Title: Diexf (Digestive organ expansion factor homolog), Mus musculus

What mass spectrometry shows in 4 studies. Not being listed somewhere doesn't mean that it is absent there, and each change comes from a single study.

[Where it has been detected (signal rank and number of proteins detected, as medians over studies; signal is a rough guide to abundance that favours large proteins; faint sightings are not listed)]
* ML-1 cells	#620 of 7000 (1 study)
* NSC-34 cells	#1400 of 6300 (1 study)
* N9 microglia	#1400 of 6300 (1 study)
* MH22a cells	#2200 of 6300 (1 study)
* bone marrow-derived macrophages	#4100 of 6100 (1 study)
* cortical astrocytes	#4600 of 6500 (1 study)